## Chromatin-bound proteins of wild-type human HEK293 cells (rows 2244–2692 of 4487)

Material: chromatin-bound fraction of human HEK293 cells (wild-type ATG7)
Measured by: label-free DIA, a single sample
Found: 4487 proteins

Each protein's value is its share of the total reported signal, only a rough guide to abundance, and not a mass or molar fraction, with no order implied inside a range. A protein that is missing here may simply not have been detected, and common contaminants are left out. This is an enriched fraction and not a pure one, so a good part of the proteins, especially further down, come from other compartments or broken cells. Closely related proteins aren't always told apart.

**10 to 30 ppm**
BRCA1-A complex subunit Abraxas 1 (ABRAXAS1)
Adrenocortical dysplasia protein homolog (ACD)
Acyl-coenzyme A thioesterase 9, mitochondrial (ACOT9)
Alpha-actinin-1 (ACTN1)
A disintegrin and metalloproteinase with thrombospondin motifs 1 (ADAMTS1)
Zinc finger protein AEBP2 (AEBP2)
AF4/FMR2 family member 1 (AFF1)
Arf-GAP with GTPase, ANK repeat and PH domain-containing protein 3 (AGAP3)
Alkyldihydroxyacetonephosphate synthase, peroxisomal (AGPS)
Adenylate kinase 2, mitochondrial (AK2)
DNA oxidative demethylase ALKBH2 (ALKBH2)
Ankyrin-2 (ANK2)
AP-2 complex subunit sigma (AP2S1)
MICOS complex subunit MIC26 (APOO)
MICOS complex subunit MIC27 (APOOL)
Cotranscriptional regulator ARB2A (ARB2A)
ADP-ribosylation factor 1 (ARF1)
ADP-ribosylation factor 3 (ARF3)
ADP-ribosylation factor 5 (ARF5)
ADP-ribosylation factor 6 (ARF6)
Rho GTPase-activating protein 10 (ARHGAP10)
Rho GTPase-activating protein 21 (ARHGAP21)
Rho GTPase-activating protein 22 (ARHGAP22)
AT-rich interactive domain-containing protein 4A (ARID4A)
Actin-related protein 2/3 complex subunit 3 (ARPC3)
Splicing regulator ARVCF (ARVCF)
Activating signal cointegrator 1 complex subunit 2 (ASCC2)
Histone-lysine N-methyltransferase ASH1L (ASH1L)
Cyclic AMP-dependent transcription factor ATF-2 (ATF2)
Phospholipid-transporting ATPase IG (ATP11C)
Sodium/potassium-transporting ATPase subunit beta-1 (ATP1B1)
Sodium/potassium-transporting ATPase subunit beta-3 (ATP1B3)
Plasma membrane calcium-transporting ATPase 1 (ATP2B1)
V-type proton ATPase subunit E 1 (ATP6V1E1)
V-type proton ATPase subunit H (ATP6V1H)
Bromo adjacent homology domain-containing 1 protein (BAHD1)
B-cell receptor-associated protein 31 (BCAP31)
Bromodomain-containing protein 9 (BRD9)
Breast cancer metastasis-suppressor 1 (BRMS1)
F-box/WD repeat-containing protein 1A (BTRC)
UPF0690 protein C1orf52 (C1orf52)
UPF0488 protein C8orf33 (C8orf33)
Splicing factor C9orf78 (C9orf78)
Caspase activity and apoptosis inhibitor 1 (CAAP1)
Calreticulin (CALR)
Calcium/calmodulin-dependent protein kinase type II subunit gamma (CAMK2G)
Core-binding factor subunit beta (CBFB)
Chromobox protein homolog 6 (CBX6)
Chromobox protein homolog 8 (CBX8)
Coiled-coil domain-containing protein 14 (CCDC14)
Protein Daple (CCDC88C)
Cyclin-L1 (CCNL1)
Cyclin-L2 (CCNL2)
Cyclin-Y (CCNY)
CD2-associated protein (CD2AP)
Complement decay-accelerating factor (CD55)
Serine/threonine-protein kinase MRCK alpha (CDC42BPA)
Cyclin-dependent kinase 13 (CDK13)
Cyclin-dependent kinase 16 (CDK16)
Homeobox protein CDX-2 (CDX2)
CCAAT/enhancer-binding protein beta (CEBPB)
CUGBP Elav-like family member 1 (CELF1)
CUGBP Elav-like family member 2 (CELF2)
Centromere protein M (CENPM)
Centromere protein N (CENPN)
Centromere protein O (CENPO)
Centrosomal protein of 120 kDa (CEP120)
Centrosomal protein 20 (CEP20)
Centrosome-associated protein CEP250 (CEP250)
Centrin-3 (CETN3)
Craniofacial development protein 1 (CFDP1)
Protein capicua homolog (CIC)
Citron Rho-interacting kinase (CIT)
Cyclin-dependent kinases regulatory subunit 1 (CKS1B)
CLIP-associating protein 1 (CLASP1)
Claudin domain-containing protein 1 (CLDND1)
Cap-specific mRNA (nucleoside-2'-O-)-methyltransferase 1 (CMTR1)
Metal transporter CNNM4 (CNNM4)
CCR4-NOT transcription complex subunit 3 (CNOT3)
CCR4-NOT transcription complex subunit 9 (CNOT9)
2',3'-cyclic-nucleotide 3'-phosphodiesterase (CNP)
Protein cordon-bleu (COBL)
Collagen alpha-1(XVIII) chain (COL18A1)
Coatomer subunit beta (COPB1)
COP9 signalosome complex subunit 5 (COPS5)
COP9 signalosome complex subunit 6 (COPS6)
COP9 signalosome complex subunit 8 (COPS8)
Copine-2 (CPNE2)
Cartilage-associated protein (CRTAP)
Centrosome and spindle pole-associated protein 1 (CSPP1)
CWF19-like protein 1 (CWF19L1)
Cytochrome b5 type B (CYB5B)
NADH-cytochrome b5 reductase 3 (CYB5R3)
Cytochrome c1, heme protein, mitochondrial (CYC1)
Dachshund homolog 1 (DACH1)
Death-associated protein kinase 1 (DAPK1)
Lipoamide acyltransferase component of branched-chain alpha-keto acid dehydrogenase complex, mitochondrial (DBT)
DDB1- and CUL4-associated factor 1 (DCAF1)
2,4-dienoyl-CoA reductase [(3E)-enoyl-CoA-producing], mitochondrial (DECR1)
7-dehydrocholesterol reductase (DHCR7)
ATP-dependent RNA helicase DHX29 (DHX29)
Probable ATP-dependent RNA helicase DHX35 (DHX35)
Disks large homolog 3 (DLG3)
Disks large homolog 5 (DLG5)
Disks large-associated protein 5 (DLGAP5)
Dihydrolipoyllysine-residue succinyltransferase component of 2-oxoglutarate dehydrogenase complex, mitochondrial (DLST)
Homeobox protein DLX-2 (DLX2)
DnaJ homolog subfamily A member 2 (DNAJA2)
DnaJ homolog subfamily C member 17 (DNAJC17)
DnaJ homolog subfamily C member 2 (DNAJC2)
DnaJ homolog subfamily C member 7 (DNAJC7)
Zinc finger protein neuro-d4 (DPF1)
Zinc finger protein DPF3 (DPF3)
Desmocollin-2 (DSC2)
Kinetochore-associated protein DSN1 homolog (DSN1)
ELL-associated factor 1 (EAF1)
E2F-associated phosphoprotein (EAPP)
Enhancer of mRNA-decapping protein 3 (EDC3)
Selenocysteine-specific elongation factor (EEFSEC)
EF-hand domain-containing protein D1 (EFHD1)
Protein EFR3 homolog B (EFR3B)
Translation initiation factor eIF2B subunit beta (EIF2B2)
Translation initiation factor eIF2B subunit epsilon (EIF2B5)
Eukaryotic translation initiation factor 4E type 2 (EIF4E2)
Eukaryotic translation initiation factor 4 gamma 3 (EIF4G3)
Very long chain fatty acid elongase 5 (ELOVL5)
Glutamyl aminopeptidase (ENPEP)
DNA excision repair protein ERCC-6 (ERCC6)
Glutamate-rich protein 5 (ERICH5)
Exosome complex component RRP42 (EXOSC7)
Ezrin (EZR)
Fanconi anemia core complex-associated protein 100 (FAAP100)
Protein FAM162A (FAM162A)
Protein FAM76B (FAM76B)
Protein FAM98A (FAM98A)
Fanconi anemia group A protein (FANCA)
Fanconi anemia group G protein (FANCG)
Fanconi anemia group M protein (FANCM)
Fatty acyl-CoA reductase 2 (FAR2)
Phenylalanine--tRNA ligase alpha subunit (FARSA)
FAST kinase domain-containing protein 2, mitochondrial (FASTKD2)
F-box only protein 28 (FBXO28)
F-box only protein 38 (FBXO38)
Ras GTPase-activating protein-binding protein 2 (G3BP2)
GA-binding protein alpha chain (GABPA)
Polypeptide N-acetylgalactosaminyltransferase 2 (GALNT2)
GATA zinc finger domain-containing protein 1 (GATAD1)
Gem-associated protein 2 (GEMIN2)
Gem-associated protein 8 (GEMIN8)
GRB10-interacting GYF protein 2 (GIGYF2)
DNA replication complex GINS protein PSF2 (GINS2)
DNA replication complex GINS protein PSF3 (GINS3)
Lactoylglutathione lyase (GLO1)
Glucocorticoid modulatory element-binding protein 1 (GMEB1)
Glucocorticoid modulatory element-binding protein 2 (GMEB2)
Guanine nucleotide-binding protein G(I)/G(S)/G(O) subunit gamma-10 (GNG10)
Golgin subfamily A member 7 (GOLGA7)
Golgin subfamily B member 1 (GOLGB1)
GON-4-like protein (GON4L)
G patch domain-containing protein 8 (GPATCH8)
COP9 signalosome complex subunit 1 (GPS1)
Growth factor receptor-bound protein 2 (GRB2)
Translation factor GUF1, mitochondrial (GUF1)
Serine/threonine-protein kinase haspin (HASPIN)
Hepatoma-derived growth factor-related protein 2 (HDGFL2)
E3 ISG15--protein ligase HERC5 (HERC5)
Signal peptide peptidase (HM13)
High mobility group protein HMGI-C (HMGA2)
High mobility group nucleosome-binding domain-containing protein 5 (HMGN5)
Homeobox protein Hox-B13 (HOXB13)
Homeobox protein Hox-B6 (HOXB6)
Homeobox protein Hox-D13 (HOXD13)
GTPase HRas (HRAS)
Heat shock-related 70 kDa protein 2 (HSPA2)
Hsp70-binding protein 1 (HSPBP1)
INO80 complex subunit C (INO80C)
Inositol polyphosphate-5-phosphatase A (INPP5A)
Integrator complex subunit 15 (INTS15)
Interferon regulatory factor 2-binding protein 1 (IRF2BP1)
Integrin beta-1 (ITGB1)
Centromere protein R (ITGB3BP)
Protein Jade-1 (JADE1)
Histone acetyltransferase KAT6B (KAT6B)
BTB/POZ domain-containing protein KCTD18 (KCTD18)
Lysine-specific demethylase 3B (KDM3B)
Lysine-specific demethylase 4A (KDM4A)
Protein moonraker (KIAA0753)
Kinesin-like protein KIF7 (KIF7)
KIF-binding protein (KIFBP)
Kin of IRRE-like protein 1 (KIRREL1)
N-lysine methyltransferase KMT5A (KMT5A)
Serine beta-lactamase-like protein LACTB, mitochondrial (LACTB)
Ragulator complex protein LAMTOR1 (LAMTOR1)
Ragulator complex protein LAMTOR3 (LAMTOR3)
LIM domain-binding protein 1 (LDB1)
L-lactate dehydrogenase A chain (LDHA)
L-lactate dehydrogenase B chain (LDHB)
Protein lin-7 homolog A (LIN7A)
Protein lin-9 homolog (LIN9)
DISP complex protein LRCH3 (LRCH3)
Leucine-rich repeat-containing protein 1 (LRRC1)
Leucine-rich repeat-containing protein 41 (LRRC41)
Leucine-rich repeat-containing protein 47 (LRRC47)
Volume-regulated anion channel subunit LRRC8C (LRRC8C)
Protein LSM12 (LSM12)
Protein LSM14 homolog B (LSM14B)
U6 snRNA-associated Sm-like protein LSm7 (LSM7)
Protein LTV1 homolog (LTV1)
Macoilin (MACO1)
Transcription factor MafG (MAFG)
Membrane-associated guanylate kinase, WW and PDZ domain-containing protein 1 (MAGI1)
Microtubule-associated protein 1A (MAP1A)
Microtubule-associated protein 1S (MAP1S)
Serine/threonine-protein kinase MARK2 (MARK2)
Mitochondrial antiviral-signaling protein (MAVS)
Myc-associated zinc finger protein (MAZ)
Membrane-bound acylglycerophosphatidylinositol O-acyltransferase MBOAT7 (MBOAT7)
Malonyl-CoA-acyl carrier protein transacylase, mitochondrial (MCAT)
DNA helicase MCM9 (MCM9)
Malignant T-cell-amplified sequence 1 (MCTS1)
Calcium uniporter protein, mitochondrial (MCU)
Mediator of RNA polymerase II transcription subunit 6 (MED6)
Mediator of RNA polymerase II transcription subunit 9 (MED9)
Histidine protein methyltransferase 1 homolog (METTL18)
E3 ubiquitin-protein ligase makorin-2 (MKRN2)
Protein AF-17 (MLLT6)
MPN domain-containing protein (MPND)
Large ribosomal subunit protein uL13m (MRPL13)
Large ribosomal subunit protein uL15m (MRPL15)
Large ribosomal subunit protein uL16m (MRPL16)
Large ribosomal subunit protein uL18m (MRPL18)
Large ribosomal subunit protein uL2m (MRPL2)
Large ribosomal subunit protein bL21m (MRPL21)
Large ribosomal subunit protein mL43 (MRPL43)
Large ribosomal subunit protein mL48 (MRPL48)
Large ribosomal subunit protein mL49 (MRPL49)
Small ribosomal subunit protein uS15m (MRPS15)
Small ribosomal subunit protein uS2m (MRPS2)
Small ribosomal subunit protein bS21m (MRPS21)
Small ribosomal subunit protein bS1m (MRPS28)
Small ribosomal subunit protein mS35 (MRPS35)
Myb/SANT-like DNA-binding domain-containing protein 4 (MSANTD4)
Cytochrome c oxidase subunit 1 (MT-CO1)
NADH-ubiquinone oxidoreductase chain 5 (MT-ND5)
Metaxin-2 (MTX2)
Max-interacting protein 1 (MXI1)
Myosin light chain 6B (MYL6B)
N-alpha-acetyltransferase 40 (NAA40)
Nucleosome assembly protein 1-like 4 (NAP1L4)
Asparagine--tRNA ligase, cytoplasmic (NARS1)
Condensin-2 complex subunit G2 (NCAPG2)
Condensin-2 complex subunit H2 (NCAPH2)
Neurochondrin (NCDN)
Natural cytotoxicity triggering receptor 3 ligand 1 (NCR3LG1)
NADH dehydrogenase [ubiquinone] 1 alpha subcomplex subunit 7 (NDUFA7)
NADH dehydrogenase [ubiquinone] 1 alpha subcomplex assembly factor 3 (NDUFAF3)
NADH dehydrogenase [ubiquinone] 1 beta subcomplex subunit 1 (NDUFB1)
Nexilin (NEXN)
Nuclear factor of activated T-cells 5 (NFAT5)
Nuclear factor of activated T-cells, cytoplasmic 1 (NFATC1)
Nuclear factor 1 C-type (NFIC)
Nuclear factor 1 X-type (NFIX)
NF-kappa-B inhibitor-like protein 1 (NFKBIL1)
Nidogen-1 (NID1)
Ninein (NIN)
Nucleoside diphosphate kinase B (NME2)
Glycylpeptide N-tetradecanoyltransferase 1 (NMT1)
Nuclear protein localization protein 4 homolog (NPLOC4)
Kinetochore-associated protein NSL1 homolog (NSL1)
Partner and localizer of BRCA2 (PALB2)
Protein PAXX (PAXX)
Polycomb group RING finger protein 5 (PCGF5)
Programmed cell death protein 4 (PDCD4)
Protein disulfide-isomerase A5 (PDIA5)
Serine/threonine-protein kinase PDIK1L (PDIK1L)
Peroxisomal trans-2-enoyl-CoA reductase (PECR)
Peflin (PEF1)
Retrotransposon-derived protein PEG10 (PEG10)
Protein pelota homolog (PELO)
Prefoldin subunit 2 (PFDN2)
Profilin-1 (PFN1)
Phosphoglycerate kinase 1 (PGK1)
Phosphorylated adapter RNA export protein (PHAX)
PHD finger protein 1 (PHF1)
PHD finger protein 20 (PHF20)
D-3-phosphoglycerate dehydrogenase (PHGDH)
Phosphatidylinositol-binding clathrin assembly protein (PICALM)
GPI ethanolamine phosphate transferase 2, catalytic subunit (PIGG)
GPI ethanolamine phosphate transferase 3, catalytic subunit (PIGO)
Phosphatidylinositol 3-kinase regulatory subunit alpha (PIK3R1)
Protein PIMREG (PIMREG)
Pituitary homeobox 1 (PITX1)
1-phosphatidylinositol 4,5-bisphosphate phosphodiesterase beta-4 (PLCB4)
1-phosphatidylinositol 4,5-bisphosphate phosphodiesterase delta-3 (PLCD3)
Plastin-3 (PLS3)
Polymerase delta-interacting protein 2 (POLDIP2)
DNA polymerase subunit gamma-1 (POLG)
Protein O-linked-mannose beta-1,4-N-acetylglucosaminyltransferase 2 (POMGNT2)
Ribonuclease P/MRP protein subunit POP5 (POP5)
Liprin-alpha-1 (PPFIA1)
Protein phosphatase 1D (PPM1D)
Phostensin (PPP1R18)
Serine/threonine-protein phosphatase 2A 56 kDa regulatory subunit gamma isoform (PPP2R5C)
Proline-rich protein PRCC (PRCC)
Peroxiredoxin-4 (PRDX4)
Peroxiredoxin-5, mitochondrial (PRDX5)
DNA primase small subunit (PRIM1)
Protein PRRC2B (PRRC2B)
Proteasome subunit alpha type-4 (PSMA4)
Proteasome subunit alpha type-5 (PSMA5)
Proteasome subunit alpha type-6 (PSMA6)
Proteasome subunit alpha type-7 (PSMA7)
Proteasome subunit beta type-1 (PSMB1)
Proteasome subunit beta type-4 (PSMB4)
26S proteasome regulatory subunit 10B (PSMC6)
26S proteasome non-ATPase regulatory subunit 11 (PSMD11)
26S proteasome non-ATPase regulatory subunit 13 (PSMD13)
Phosphatidylserine synthase 1 (PTDSS1)
Transcriptional activator protein Pur-alpha (PURA)
PWWP domain-containing DNA repair factor 3A (PWWP3A)
Glutamine and serine-rich protein 1 (QSER1)
Rab11 family-interacting protein 1 (RAB11FIP1)
Ras-related protein Rab-13 (RAB13)
Ras-related protein Rab-18 (RAB18)
Ras-related protein Rab-21 (RAB21)
Ras-related protein Rab-9A (RAB9A)
Rab-like protein 3 (RABL3)
Ran-specific GTPase-activating protein (RANBP1)
Ras-related protein Rap-2b (RAP2B)
Ras-related protein Rap-2c (RAP2C)
RNA-binding protein 4 (RBM4)
RNA-binding protein 45 (RBM45)
RNA-binding protein 4B (RBM4B)
Reticulocalbin-2 (RCN2)
Arginine-glutamic acid dipeptide repeats protein (RERE)
RE1-silencing transcription factor (REST)
Refilin-B (RFLNB)
Mitochondrial Rho GTPase 1 (RHOT1)
E3 ubiquitin-protein ligase RLIM (RLIM)
Required for meiotic nuclear division protein 1 homolog (RMND1)
mRNA-capping enzyme (RNGTT)
RNA-binding protein RO60 (RO60)
Protein XRP2 (RP2)
Large ribosomal subunit protein eL43 (RPL37A)
Mitochondrial mRNA pseudouridine synthase RPUSD3 (RPUSD3)
Ras-related protein R-Ras2 (RRAS2)
RING finger and SPRY domain-containing protein 1 (RSPRY1)
Replication termination factor 2 (RTF2)
Retinoic acid receptor RXR-beta (RXRB)
Sal-like protein 2 (SALL2)
Sal-like protein 3 (SALL3)
Myotubularin-related protein 5 (SBF1)
Sec1 family domain-containing protein 1 (SCFD1)
Sentrin-specific protease 2 (SENP2)
Splicing factor 1 (SF1)
Sideroflexin-3 (SFXN3)
Shugoshin 1 (SGO1)
SH3 domain-binding glutamic acid-rich-like protein 2 (SH3BGRL2)
Shootin-1 (SHTN1)
SIN3-HDAC complex-associated factor (SINHCAF)
Homeobox protein SIX4 (SIX4)
SLAIN motif-containing protein 2 (SLAIN2)
ADP/ATP translocase 1 (SLC25A4)
Adenosine 3'-phospho 5'-phosphosulfate transporter 1 (SLC35B2)
Acid sphingomyelinase-like phosphodiesterase 3b (SMPDL3B)
Transcription factor Sp2 (SP2)
Spindlin interactor and repressor of chromatin-binding protein (SPINDOC)
Sequestosome-1 (SQSTM1)
Serine/threonine-protein kinase 35 (STK35)
Transcription factor SPT20 homolog (SUPT20H)
Nesprin-3 (SYNE3)
Transcription initiation factor TFIID subunit 12 (TAF12)
TATA box-binding protein-associated factor RNA polymerase I subunit B (TAF1B)
TATA box-binding protein-associated factor RNA polymerase I subunit C (TAF1C)
TATA box-binding protein-associated factor RNA polymerase I subunit D (TAF1D)
Transcription initiation factor TFIID subunit 4B (TAF4B)
Transcription initiation factor TFIID subunit 9B (TAF9B)
Protein TANC1 (TANC1)
tRNA (guanosine(18)-2'-O)-methyltransferase TARBP1 (TARBP1)
TBC1 domain family member 24 (TBC1D24)
52 kDa repressor of the inhibitor of the protein kinase (THAP12)
Protein THEM6 (THEM6)
Tigger transposable element-derived protein 2 (TIGD2)
Mitochondrial import inner membrane translocase subunit Tim21 (TIMM21)
Mitochondrial import inner membrane translocase subunit Tim23 (TIMM23)
Mitochondrial import inner membrane translocase subunit Tim23B (TIMM23B)
Mitochondrial import inner membrane translocase subunit TIM44 (TIMM44)
Transmembrane 9 superfamily member 3 (TM9SF3)
Transmembrane 9 superfamily member 4 (TM9SF4)
Transmembrane emp24 domain-containing protein 5 (TMED5)
Transmembrane emp24 domain-containing protein 7 (TMED7)
Transmembrane emp24 domain-containing protein 9 (TMED9)
Transmembrane protein 33 (TMEM33)
Transmembrane protein 70, mitochondrial (TMEM70)
Sigma intracellular receptor 2 (TMEM97)
Protein O-mannosyl-transferase TMTC3 (TMTC3)
Transportin-2 (TNPO2)
Transportin-3 (TNPO3)
Target of Myb1 membrane trafficking protein (TOM1)
tRNA methyltransferase 10 homolog C (TRMT10C)
Tetratricopeptide repeat protein 13 (TTC13)
Elongation factor Tu, mitochondrial (TUFM)
Alpha-taxilin (TXLNA)
Uveal autoantigen with coiled-coil domains and ankyrin repeats (UACA)
Ubiquitin-conjugating enzyme E2 D2 (UBE2D2)
Ubiquitin-conjugating enzyme E2 D3 (UBE2D3)
Ubiquitin-conjugating enzyme E2 E1 (UBE2E1)
Ubiquitin-conjugating enzyme E2 E2 (UBE2E2)
Ubiquitin-conjugating enzyme E2 E3 (UBE2E3)
Ubiquilin-1 (UBQLN1)
Ubiquitin domain-containing protein 1 (UBTD1)
Ubiquitin carboxyl-terminal hydrolase isozyme L1 (UCHL1)
Regulator of nonsense transcripts 2 (UPF2)
Ubiquitin carboxyl-terminal hydrolase 1 (USP1)
Ubiquitin carboxyl-terminal hydrolase 10 (USP10)
USP6 N-terminal-like protein (USP6NL)
Serine/threonine-protein kinase VRK2 (VRK2)
WW domain-binding protein 4 (WBP4)
WD repeat and coiled-coil-containing protein (WDCP)
WD repeat-containing protein 19 (WDR19)
Zinc finger and BTB domain-containing protein 11 (ZBTB11)
Zinc finger and BTB domain-containing protein 24 (ZBTB24)
Zinc finger and BTB domain-containing protein 43 (ZBTB43)
Zinc finger CCCH domain-containing protein 10 (ZC3H10)
Zinc finger CCCH domain-containing protein 7B (ZC3H7B)
Zinc finger CCHC-type and RNA-binding motif-containing protein 1 (ZCRB1)
Palmitoyltransferase ZDHHC5 (ZDHHC5)
Zinc finger E-box-binding homeobox 1 (ZEB1)
Zinc finger homeobox protein 3 (ZFHX3)
Zinc finger protein 30 homolog (ZFP30)
Zinc finger protein with KRAB and SCAN domains 4 (ZKSCAN4)
Zinc finger matrin-type protein 5 (ZMAT5)
Zinc finger MYND domain-containing protein 11 (ZMYND11)
Zinc finger protein 131 (ZNF131)
Zinc finger protein OZF (ZNF146)
Zinc finger protein 189 (ZNF189)
Zinc finger protein 280D (ZNF280D)
Zinc finger protein 444 (ZNF444)
Zinc finger protein 518B (ZNF518B)
Zinc finger protein 536 (ZNF536)
Zinc finger protein 579 (ZNF579)
Zinc finger protein 608 (ZNF608)
Zinc finger protein 609 (ZNF609)
Cytoplasmic 60S subunit biogenesis factor ZNF622 (ZNF622)
Zinc finger protein 711 (ZNF711)
Zinc finger protein 777 (ZNF777)
Zinc finger protein 830 (ZNF830)
Zinc finger Ran-binding domain-containing protein 2 (ZRANB2)
Zinc finger and SCAN domain-containing protein 29 (ZSCAN29)